Title: Proteome of mouse fusion-negative rhabdomyosarcoma tumors grown in skeletal muscle [1-269 of 4842]

Murine fusion-negative rhabdomyosarcoma cells, derived from KRAS-mutant tumors, were transplanted into mice. Tumor-bearing muscle was then collected and analysed by label-free data-independent acquisition mass spectrometry. This control group combines tumors from untransfected cells with tumors from cells given a non-targeting control hairpin, and serves as the reference for studying knockdown of MICAL2, an actin-regulating flavin monooxygenase.

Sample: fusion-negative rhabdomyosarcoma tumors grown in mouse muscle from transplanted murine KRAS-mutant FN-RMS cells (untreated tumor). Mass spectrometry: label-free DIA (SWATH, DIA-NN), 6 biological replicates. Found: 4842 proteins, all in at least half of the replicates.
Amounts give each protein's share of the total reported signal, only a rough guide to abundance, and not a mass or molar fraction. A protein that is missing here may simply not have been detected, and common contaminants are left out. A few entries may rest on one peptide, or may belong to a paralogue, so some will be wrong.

Actb – Actin, cytoplasmic 1 [P60710]	20000 ppm
Gm10358 – Glyceraldehyde-3-phosphate dehydrogenase [A0A1D5RLD8]	14000 ppm
Alb – Albumin [P07724]	13000 ppm
Hbb-bs – Beta-globin [A8DUK4]	13000 ppm
Vim – Vimentin [P20152]	12000 ppm
Hba – Hemoglobin subunit alpha [P01942]	12000 ppm
Eef1a1 – Elongation factor 1-alpha 1 [P10126]	10000 ppm
Acta1 – Actin, alpha skeletal muscle [P68134]	8500 ppm
Lgals1 – Galectin-1 [P16045]	7100 ppm
Ppia – Peptidyl-prolyl cis-trans isomerase A [P17742]	7100 ppm
H2bc7/H2bc14/H2bc3/… – Histone H2B type 1-F/J/L [P10853]	6500 ppm
Hspa5 – Endoplasmic reticulum chaperone BiP [P20029]	6400 ppm
H4c1 – Histone H4 [P62806]	6300 ppm
Tuba8 – Tubulin alpha-8 chain [Q9JJZ2]	5800 ppm
Hsp90b1 – Endoplasmin [P08113]	5700 ppm
H2ax – Histone H2AX [P27661]	5400 ppm
Ywhae – 14-3-3 protein epsilon [P62259]	4800 ppm
Hsp90ab1 – Heat shock protein HSP 90-beta [P11499]	4700 ppm
Anxa5 – Annexin A5 [P48036]	4700 ppm
Pkm – Pyruvate kinase PKM [P52480]	4600 ppm
Hspa8 – Heat shock cognate 71 kDa protein [P63017]	4600 ppm
Eno1 – Alpha-enolase [P17182]	4600 ppm
Rps27a – Ubiquitin-ribosomal protein eS31 fusion protein [P62983]	4300 ppm
Pfn1 – Profilin-1 [P62962]	4300 ppm
Tuba1c – Tubulin alpha-1C chain [P68373]	4200 ppm
Cfl1 – Cofilin-1 [P18760]	4100 ppm
H1-4 – Histone H1.4 [P43274]	3900 ppm
Ahnak – AHNAK nucleoprotein (desmoyokin) [E9Q616]	3700 ppm
Nsun2 – RNA cytosine C(5)-methyltransferase NSUN2 [Q1HFZ0]	3500 ppm
Ldha – L-lactate dehydrogenase A chain [P06151]	3500 ppm
Nme1 – Nucleoside diphosphate kinase A [P15532]	3300 ppm
Tubb5 – Tubulin beta-5 chain [P99024]	3300 ppm
H1-1 – Histone H1.1 [P43275]	3200 ppm
Rps3a – Small ribosomal subunit protein eS1 [P97351]	3200 ppm
Txn – Thioredoxin [P10639]	3000 ppm
Rps18 – Small ribosomal subunit protein uS13 [P62270]	2900 ppm
H3-5/H3c1/H3c2/… – Histone H3.3C [P02301]	2800 ppm
Prdx1 – Peroxiredoxin-1 [P35700]	2800 ppm
Aldoa – Fructose-bisphosphate aldolase A [P05064]	2600 ppm
Eef2 – Elongation factor 2 [P58252]	2500 ppm
Pdia3 – Protein disulfide-isomerase A3 [P27773]	2400 ppm
Ran – GTP-binding nuclear protein Ran [P62827]	2400 ppm
H1-2 – Histone H1.2 [P15864]	2300 ppm
Tubb6 – Tubulin beta-6 chain [Q922F4]	2300 ppm
Prdx4 – Peroxiredoxin-4 [O08807]	2200 ppm
Tpi1 – Triosephosphate isomerase [P17751]	2200 ppm
Hspe1 – 10 kDa heat shock protein, mitochondrial [Q64433]	2100 ppm
Nup85 – Nuclear pore complex protein Nup85 [Q8R480]	2100 ppm
Ptma – Prothymosin alpha [P26350]	2100 ppm
Ube2d3 – Ubiquitin-conjugating enzyme E2 D3 [P61079]	2100 ppm
Ywhaq – 14-3-3 protein theta [P68254]	2100 ppm
Ywhaz – 14-3-3 protein zeta/delta [P63101]	2000 ppm
Anxa1 – Annexin A1 [P10107]	2000 ppm
Postn – Periostin [Q62009]	2000 ppm
Hspd1 – 60 kDa heat shock protein, mitochondrial [P63038]	2000 ppm
Rps9 – Small ribosomal subunit protein uS4 [Q6ZWN5]	1900 ppm
Atp5f1a – ATP synthase F(1) complex subunit alpha, mitochondrial [Q03265]	1900 ppm
Rps25 – Small ribosomal subunit protein eS25 [P62852]	1900 ppm
Msn – Moesin [P26041]	1900 ppm
Serpina1d – Alpha-1-antitrypsin 1-4 [Q00897]	1800 ppm
Eif5a – Eukaryotic translation initiation factor 5A-1 [P63242]	1800 ppm
Mif – Macrophage migration inhibitory factor [P34884]	1800 ppm
Tf – Serotransferrin [Q921I1]	1800 ppm
Arf5 – ADP-ribosylation factor 5 [P84084]	1800 ppm
Mapk1 – Mitogen-activated protein kinase 1 [P63085]	1700 ppm
Rps14 – Small ribosomal subunit protein uS11 [P62264]	1700 ppm
Atp5f1b – ATP synthase F(1) complex catalytic subunit beta, mitochondrial [P56480]	1700 ppm
Ncl – Nucleolin [P09405]	1700 ppm
Rps3 – Small ribosomal subunit protein uS3 [P62908]	1600 ppm
Pgk1 – Phosphoglycerate kinase 1 [P09411]	1600 ppm
Trap1 – Heat shock protein 75 kDa, mitochondrial [Q9CQN1]	1600 ppm
Vcp – Transitional endoplasmic reticulum ATPase [Q01853]	1600 ppm
Rps8 – Small ribosomal subunit protein eS8 [P62242]	1600 ppm
Hsp90aa1 – Heat shock protein HSP 90-alpha [P07901]	1600 ppm
Rpl31 – Large ribosomal subunit protein eL31 [P62900]	1600 ppm
Crabp1 – Cellular retinoic acid-binding protein 1 [P62965]	1600 ppm
Dpysl2 – Dihydropyrimidinase-related protein 2 [O08553]	1600 ppm
Slc25a5 – ADP/ATP translocase 2 [P51881]	1600 ppm
Rpl27a – Large ribosomal subunit protein uL15 [P14115]	1600 ppm
Eif4a1 – Eukaryotic initiation factor 4A-I [P60843]	1500 ppm
Hnrnpa3 – Heterogeneous nuclear ribonucleoprotein A3 [Q8BG05]	1500 ppm
Flnb – Filamin-B [Q80X90]	1500 ppm
Calr – Calreticulin [P14211]	1500 ppm
Rps6 – Small ribosomal subunit protein eS6 [P62754]	1500 ppm
Rpl4 – Large ribosomal subunit protein uL4 [Q9D8E6]	1500 ppm
Rpsa – Small ribosomal subunit protein uS2 [P14206]	1500 ppm
Rps26 – Small ribosomal subunit protein eS26 [P62855]	1500 ppm
Rhoa – Transforming protein RhoA [Q9QUI0]	1500 ppm
Rps13 – Small ribosomal subunit protein uS15 [P62301]	1400 ppm
Rpl14 – Large ribosomal subunit protein eL14 [Q9CR57]	1400 ppm
Rpl7a – Large ribosomal subunit protein eL8 [P12970]	1400 ppm
Rab15 – Ras-related protein Rab-15 [Q8K386]	1400 ppm
Rps4x – Small ribosomal subunit protein eS4 [P62702]	1400 ppm
Rpl27 – Large ribosomal subunit protein eL27 [P61358]	1400 ppm
Rps21 – Small ribosomal subunit protein eS21 [Q9CQR2]	1400 ppm
Rps16 – Small ribosomal subunit protein uS9 [P14131]	1400 ppm
Rpl12 – Large ribosomal subunit protein uL11 [P35979]	1400 ppm
Rhog – Rho-related GTP-binding protein RhoG [P84096]	1400 ppm
P4hb – Protein disulfide-isomerase [P09103]	1400 ppm
Actg1 – Actin, cytoplasmic 2 [P63260]	1400 ppm
Rpl10a – Large ribosomal subunit protein uL1 [P53026]	1400 ppm
Nme2 – Nucleoside diphosphate kinase B [Q01768]	1400 ppm
Actn3 – Alpha-actinin-3 [O88990]	1400 ppm
Rps15a – Small ribosomal subunit protein uS8 [P62245]	1400 ppm
Slc25a4 – ADP/ATP translocase 1 [P48962]	1400 ppm
Tagln2 – Transgelin-2 [Q9WVA4]	1400 ppm
Npm1 – Nucleophosmin [Q61937]	1400 ppm
Set – Protein SET [Q9EQU5]	1400 ppm
Arhgdia – Rho GDP-dissociation inhibitor 1 [Q99PT1]	1400 ppm
Rpl13a – Large ribosomal subunit protein uL13 [P19253]	1400 ppm
Rps19 – Small ribosomal subunit protein eS19 [Q9CZX8]	1300 ppm
Pcbp1 – Poly(rC)-binding protein 1 [P60335]	1300 ppm
Hnrnpa2b1 – Heterogeneous nuclear ribonucleoproteins A2/B1 [O88569]	1300 ppm
Arf2 – ADP-ribosylation factor 2 [Q8BSL7]	1300 ppm
Anxa2 – Annexin A2 [P07356]	1300 ppm
Hmgb1 – High mobility group protein B1 [P63158]	1300 ppm
Rplp2 – Large ribosomal subunit protein P2 [P99027]	1300 ppm
Rpl6 – Large ribosomal subunit protein eL6 [P47911]	1300 ppm
Ppib – Peptidyl-prolyl cis-trans isomerase B [P24369]	1300 ppm
S100a4 – Protein S100-A4 [P07091]	1300 ppm
Sfpq – Splicing factor, proline- and glutamine-rich [Q8VIJ6]	1300 ppm
Rps28 – Small ribosomal subunit protein eS28 [P62858]	1300 ppm
Rps2 – Small ribosomal subunit protein uS5 [P25444]	1300 ppm
Rpl13 – Large ribosomal subunit protein eL13 [P47963]	1200 ppm
Rpl8 – Large ribosomal subunit protein uL2 [P62918]	1200 ppm
Tkt – Transketolase [P40142]	1200 ppm
Rplp0 – Large ribosomal subunit protein uL10 [P14869]	1200 ppm
Eno3 – Beta-enolase [P21550]	1200 ppm
Fkbp1a – Peptidyl-prolyl cis-trans isomerase FKBP1A [P26883]	1200 ppm
Hnrnpk – Heterogeneous nuclear ribonucleoprotein K [P61979]	1200 ppm
Rpl18 – Large ribosomal subunit protein eL18 [P35980]	1200 ppm
Rack1 – Small ribosomal subunit protein RACK1 [P68040]	1200 ppm
Prdx2 – Peroxiredoxin-2 [Q61171]	1200 ppm
Rps7 – Small ribosomal subunit protein eS7 [P62082]	1200 ppm
Hm13 – Signal peptide peptidase [Q9D8V0]	1200 ppm
Lmna – Prelamin-A/C [P48678]	1200 ppm
Rpl22 – Large ribosomal subunit protein eL22 [P67984]	1200 ppm
Hnrnpu – Heterogeneous nuclear ribonucleoprotein U [Q8VEK3]	1200 ppm
Rpl23a – Large ribosomal subunit protein uL23 [P62751]	1200 ppm
Mdh2 – Malate dehydrogenase, mitochondrial [P08249]	1200 ppm
Tpm1 – Tropomyosin alpha-1 chain [P58771]	1100 ppm
Rpl30 – Large ribosomal subunit protein eL30 [P62889]	1100 ppm
Rac2 – Ras-related C3 botulinum toxin substrate 2 [Q05144]	1100 ppm
Pgam1 – Phosphoglycerate mutase 1 [Q9DBJ1]	1100 ppm
Hnrnpab – Heterogeneous nuclear ribonucleoprotein A/B [Q99020]	1100 ppm
Rps12 – Small ribosomal subunit protein eS12 [P63323]	1100 ppm
H2ac4/H2ac6/H2ac7/… – Histone H2A type 1-B [C0HKE1]	1100 ppm
Rps20 – Small ribosomal subunit protein uS10 [P60867]	1100 ppm
Bckdhb – 2-oxoisovalerate dehydrogenase subunit beta, mitochondrial [Q6P3A8]	1100 ppm
Pgam2 – Phosphoglycerate mutase 2 [O70250]	1100 ppm
Pdia4 – Protein disulfide-isomerase A4 [P08003]	1100 ppm
Isg15 – Ubiquitin-like protein ISG15 [Q64339]	1100 ppm
Tuba4a – Tubulin alpha-4A chain [P68368]	1100 ppm
Rps11 – Small ribosomal subunit protein uS17 [P62281]	1100 ppm
Hint1 – Adenosine 5'-monophosphoramidase HINT1 [P70349]	1100 ppm
Rpl11 – Large ribosomal subunit protein uL5 [Q9CXW4]	1100 ppm
Slc25a3 – Solute carrier family 25 member 3 [Q8VEM8]	1100 ppm
Srsf2 – Serine/arginine-rich splicing factor 2 [Q62093]	1100 ppm
Blmh – Bleomycin hydrolase [Q8R016]	1100 ppm
Rpl7 – Large ribosomal subunit protein uL30 [P14148]	1100 ppm
Rpl10 – Large ribosomal subunit protein uL16 [Q6ZWV3]	1100 ppm
Dars1 – Aspartate--tRNA ligase, cytoplasmic [Q922B2]	1100 ppm
Eef1b – Elongation factor 1-beta [O70251]	1100 ppm
Impa1 – Inositol monophosphatase 1 [O55023]	1000 ppm
Rpl17 – Large ribosomal subunit protein uL22 [Q9CPR4]	1000 ppm
Psma4 – Proteasome subunit alpha type-4 [Q9R1P0]	1000 ppm
Pebp1 – Phosphatidylethanolamine-binding protein 1 [P70296]	1000 ppm
Rpl35 – Large ribosomal subunit protein uL29 [Q6ZWV7]	1000 ppm
Taldo1 – Transaldolase [Q93092]	1000 ppm
H1-3 – Histone H1.3 [P43277]	1000 ppm
Rpl32 – Large ribosomal subunit protein eL32 [P62911]	1000 ppm
Rpl35a – Large ribosomal subunit protein eL33 [O55142]	1000 ppm
Rpl15 – Large ribosomal subunit protein eL15 [Q9CZM2]	1000 ppm
Myg1 – MYG1 exonuclease [Q9JK81]	1000 ppm
Tubb4b – Tubulin beta-4B chain [P68372]	1000 ppm
Serpinh1 – Serpin H1 [P19324]	1000 ppm
Eef1g – Elongation factor 1-gamma [Q9D8N0]	1000 ppm
Rpl36 – Large ribosomal subunit protein eL36 [P47964]	1000 ppm
Rpl34 – Large ribosomal subunit protein eL34 [Q9D1R9]	990 ppm
Ubr4 – E3 ubiquitin-protein ligase UBR4 [A2AN08]	980 ppm
Strap – Serine-threonine kinase receptor-associated protein [Q9Z1Z2]	970 ppm
Sumo3 – Small ubiquitin-related modifier 3 [Q9Z172]	970 ppm
Srsf6 – Serine/arginine-rich splicing factor 6 [Q3TWW8]	970 ppm
Snrpd2 – Small nuclear ribonucleoprotein Sm D2 [P62317]	960 ppm
Vdac2 – Non-selective voltage-gated ion channel VDAC2 [Q60930]	960 ppm
Ddx5 – Probable ATP-dependent RNA helicase DDX5 [Q61656]	950 ppm
Rpl26 – Large ribosomal subunit protein uL24 [P61255]	950 ppm
Flna – Filamin-A [Q8BTM8]	950 ppm
Sod1 – Superoxide dismutase [Cu-Zn] [P08228]	950 ppm
Ptms – Parathymosin [Q9D0J8]	940 ppm
Rps5 – Small ribosomal subunit protein uS7 [P97461]	940 ppm
Rpl3 – Large ribosomal subunit protein uL3 [P27659]	930 ppm
Rps17 – Small ribosomal subunit protein eS17 [P63276]	930 ppm
Aldh2 – Aldehyde dehydrogenase, mitochondrial [P47738]	930 ppm
Gdi2 – Rab GDP dissociation inhibitor beta [Q61598]	920 ppm
Actbl2 – Beta-actin-like protein 2 [Q8BFZ3]	920 ppm
Tpm3-rs7 – Tropomyosin 3, related sequence 7 [D3Z2H9]	920 ppm
Ptges3 – Prostaglandin E synthase 3 [Q9R0Q7]	920 ppm
Ywhag – 14-3-3 protein gamma [P61982]	910 ppm
Pcbp2 – Poly(rC)-binding protein 2 [Q61990]	910 ppm
Hnrnpa1 – Heterogeneous nuclear ribonucleoprotein A1 [P49312]	890 ppm
Ddx39a – ATP-dependent RNA helicase DDX39A [Q8VDW0]	890 ppm
Myl6 – Myosin light polypeptide 6 [Q60605]	880 ppm
Rap1a – Ras-related protein Rap-1A [P62835]	880 ppm
Rpl19 – Large ribosomal subunit protein eL19 [P84099]	880 ppm
Tcp1 – T-complex protein 1 subunit alpha [P11983]	870 ppm
Naca – Nascent polypeptide-associated complex subunit alpha, muscle-specific form [P70670]	850 ppm
Myh9 – Myosin-9 [Q8VDD5]	850 ppm
Cstb – Cystatin-B [Q62426]	850 ppm
Capg – Macrophage-capping protein [P24452]	850 ppm
Prdx5 – Peroxiredoxin-5, mitochondrial [P99029]	850 ppm
Psmc6 – 26S proteasome regulatory subunit 10B [P62334]	840 ppm
Lcp1 – Plastin-2 [Q61233]	840 ppm
Tpm3 – Tropomyosin alpha-3 chain [P21107]	830 ppm
Clic1 – Chloride intracellular channel protein 1 [Q9Z1Q5]	820 ppm
Dstn – Destrin [Q9R0P5]	820 ppm
Hspa9 – Stress-70 protein, mitochondrial [P38647]	810 ppm
Map4 – Microtubule-associated protein 4 [P27546]	810 ppm
Hnrnpd – Heterogeneous nuclear ribonucleoprotein D0 [Q60668]	810 ppm
Cap1 – Adenylyl cyclase-associated protein 1 [P40124]	800 ppm
Ube2v2 – Ubiquitin-conjugating enzyme E2 variant 2 [Q9D2M8]	800 ppm
Mthfd1 – C-1-tetrahydrofolate synthase, cytoplasmic [Q922D8]	800 ppm
St13 – Hsc70-interacting protein [Q99L47]	790 ppm
Phgdh – D-3-phosphoglycerate dehydrogenase [Q61753]	780 ppm
Rpl24 – Large ribosomal subunit protein eL24 [Q8BP67]	780 ppm
Anp32a – Acidic leucine-rich nuclear phosphoprotein 32 family member A [O35381]	780 ppm
Rpl5 – Large ribosomal subunit protein uL18 [P47962]	770 ppm
Rpl23 – Large ribosomal subunit protein uL14 [P62830]	770 ppm
Gsto1 – Glutathione S-transferase omega-1 [O09131]	760 ppm
Elac2 – Zinc phosphodiesterase ELAC protein 2 [Q80Y81]	760 ppm
Calu – Calumenin [O35887]	760 ppm
Ahcy – Adenosylhomocysteinase [P50247]	760 ppm
Rpl18a – Large ribosomal subunit protein eL20 [P62717]	760 ppm
Uba1 – Ubiquitin-like modifier-activating enzyme 1 [Q02053]	760 ppm
Vcl – Vinculin [Q64727]	750 ppm
Ube2n – Ubiquitin-conjugating enzyme E2 N [P61089]	740 ppm
Fau – Ubiquitin-like FUBI-ribosomal protein eS30 fusion protein [P62862]	740 ppm
Got2 – Aspartate aminotransferase, mitochondrial [P05202]	740 ppm
H1-5 – Histone H1.5 [P43276]	740 ppm
Pgd – 6-phosphogluconate dehydrogenase, decarboxylating [Q9DCD0]	740 ppm
Prdx6 – Peroxiredoxin-6 [O08709]	730 ppm
Eef1d – Elongation factor 1-delta [P57776]	730 ppm
Ftl1 – Ferritin light chain 1 [P29391]	730 ppm
Esd – S-formylglutathione hydrolase [Q9R0P3]	730 ppm
Ube2i – SUMO-conjugating enzyme UBC9 [P63280]	730 ppm
Mdh1 – Malate dehydrogenase, cytoplasmic [P14152]	730 ppm
Rpl21 – Large ribosomal subunit protein eL21 [O09167]	720 ppm
Hnrnpf – Heterogeneous nuclear ribonucleoprotein F [Q9Z2X1]	720 ppm
Rac1 – Ras-related C3 botulinum toxin substrate 1 [P63001]	720 ppm
Ywhab – 14-3-3 protein beta/alpha [Q9CQV8]	720 ppm
Tpt1 – Translationally-controlled tumor protein [P63028]	710 ppm
Wdr1 – WD repeat-containing protein 1 [O88342]	710 ppm
Ctsd – Cathepsin D [P18242]	700 ppm
Rps27 – Small ribosomal subunit protein eS27 [Q6ZWU9]	700 ppm
Gnb1 – Guanine nucleotide-binding protein G(I)/G(S)/G(T) subunit beta-1 [P62874]	700 ppm
Hmgb2 – High mobility group protein B2 [P30681]	700 ppm
Gpi – Glucose-6-phosphate isomerase [P06745]	690 ppm
S100a9 – Protein S100-A9 [P31725]	690 ppm
Slc25a12 – Electrogenic aspartate/glutamate antiporter SLC25A12, mitochondrial [Q8BH59]	690 ppm
Actn1 – Alpha-actinin-1 [Q7TPR4]	690 ppm
C3 – Complement C3 [P01027]	690 ppm
Cd2bp2 – CD2 antigen cytoplasmic tail-binding protein 2 [Q9CWK3]	690 ppm
Srsf3 – Serine/arginine-rich splicing factor 3 [P84104]	690 ppm
Arpc4 – Actin-related protein 2/3 complex subunit 4 [P59999]	680 ppm
Ap2m1 – AP-2 complex subunit mu [P84091]	680 ppm
Rfc1 – Replication factor C subunit 1 [P35601]	680 ppm
Anp32b – Acidic leucine-rich nuclear phosphoprotein 32 family member B [Q9EST5]	680 ppm
Serpinb6 – Serpin B6 [Q60854]	670 ppm
Park7 – Parkinson disease protein 7 homolog [Q99LX0]	670 ppm

Cytoplasmic actin, vimentin, galectin-1, histones, ribosomal proteins and chaperones such as BiP and HSP90 rank near the top, consistent with proliferating mesenchymal tumor cells. Skeletal actin shows that some host muscle remains in the samples. Hemoglobin and albumin reflect blood in the tissue.